Title: Ift27 – Intraflagellar transport protein 27 homolog, Mus musculus

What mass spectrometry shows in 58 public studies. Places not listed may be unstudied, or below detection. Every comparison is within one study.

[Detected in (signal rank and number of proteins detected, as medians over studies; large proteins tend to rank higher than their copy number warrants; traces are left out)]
  astrocytes | #2000 of 6800 (2 studies, 1600 to 2400)
  round spermatids | #2200 of 6100 (2 studies, 2100 to 2300)
  testis | #2500 of 7200 (4 studies, 1900 to 4100)
  brain endothelial cells | #2800 of 7200 (1 study)
  granulosa cells | #2000 of 3200 (1 study)
  alveolar type 2 cells | #2200 of 3700 (1 study)
  cortical cultures | #2500 of 4200 (1 study)
  B16-F10 cells | #3500 of 7400 (1 study)
  cortical neurons | #3700 of 6900 (1 study)
  retinal progenitor cells | #3200 of 4700 (1 study)
  CD8+ T cells | #3900 of 7100 (3 studies, 3400 to 4600)
  calvarial osteoblasts | #3300 of 4800 (1 study)
  cortical astrocytes | #3800 of 6500 (1 study)
  spinal cord stem cell cultures | #3400 of 4900 (1 study)
  spinal cord neural stem cells | #3500 of 5400 (1 study)
  IMG microglial cells | #4400 of 8300 (1 study)
  embryonic fibroblasts | #4100 of 6800 (8 studies, middle half 3200 to 4700)
  B16 cells | #3700 of 5600 (1 study)
  Hepa 1-6 cells | #4400 of 7800 (1 study)
  posterior presomitic mesoderm | #4500 of 7800 (1 study)
  mIMCD3 cells | #3800 of 5400 (1 study)
  B cells | #4500 of 7500 (1 study)
  lung | #4700 of 8200 (2 studies)
  retina | #4100 of 6100 (3 studies, 3600 to 5200)
  ML-1 cells | #4500 of 7100 (1 study)
  spermatocytes | #4600 of 7000 (1 study)
  NSC-34 cells | #4400 of 6300 (1 study)
  hippocampal neurons | #5000 of 8000 (1 study)
  anterior presomitic mesoderm | #5000 of 7800 (1 study)
  fibroblasts | #5100 of 7900 (1 study)
  NIH-3T3 cells | #4700 of 6800 (1 study)
  ovary | #5200 of 7900 (1 study)
  somites | #5100 of 7500 (1 study)
  kidney | #6000 of 11000 (1 study)
  spermatogonia | #5000 of 7300 (1 study)
  brain | #5200 of 7800 (5 studies, 2300 to 6500)
  MIN6 cells | #5600 of 8300 (1 study)

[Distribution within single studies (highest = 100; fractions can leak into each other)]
  fractions of neural stem cells: cytosol 100, whole 61, nucleus 33

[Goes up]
  activated vs naive — primary B cells from mouse lymph nodes — quantified only in Activated control (n=3)
  LPS and IL-4 (24 h) vs naive — CD19+ B cells sorted from lymph nodes of adult C57BL/6 mice — quantified only in LPS + IL-4 (n=3)
  anti-IgM (40 h) vs naive — B cells purified from lymph nodes of adult C57BL/6 mice — quantified only in IgM (n=3)
  anti-IgM + anti-CD40 + IL-4 (40 h) vs naive — B cells purified from lymph nodes of adult C57BL/6 mice — quantified only in IgM + CD40 + IL-4 (n=3)
  32 °C vs 37 °C, both in 350 mOsm/l medium — quiescent primary lung fibroblasts from mice, grown to confluence in culture — 1.6x (n=2)
  early pachytene vs zygotene spermatocytes — sorted male germ cells from mouse testis — 2.2x (n=3)

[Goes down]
  Myc knockout vs control — splenic follicular B cells from mice, sorted and activated in culture with anti-IgM and IL-4 for 24 h — 1.6x (n=3)
  4 weeks vs 1 week of age — brain of C57BL/6J mice — quantified only in 1 week (n=9)
  Igf2 GGCT motif deletion vs wild type — C2C12 mouse myoblast cell lysates — 1.5x
  2i + LIF medium vs serum + LIF medium — 46C mouse embryonic stem cells — 1.8x (n=2)
  Elp3 knockout vs control, both with 50 nM rapamycin — mouse EPP2 pancreatic cancer cells with doxycycline-induced Cas9 — 1.6x (n=5)
  4 weeks vs 1 week of age — kidney of C57BL/6J mice — 2.1x (n=10)
  early diplotene vs late pachytene spermatocytes — sorted male germ cells from mouse testis — 1.5x (n=3)
  NHWD870 (4 mg/kg, 3 weeks) vs untreated — testis of six-week-old male C57 mice — 1.4x (n=3)

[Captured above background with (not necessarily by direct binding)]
  ATG7(2) pull-down vs empty vector pull-down — anti-FLAG pull-downs from Atg7 knockout mouse embryonic fibroblasts — quantified only in ATG7(2) bait (n=3)

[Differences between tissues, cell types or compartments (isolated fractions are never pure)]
  nucleus vs whole cell input — mouse neural stem cells — 1.6x lower (n=4)
  nucleus vs cytosol — mouse neural stem cells — 2.7x lower (n=4)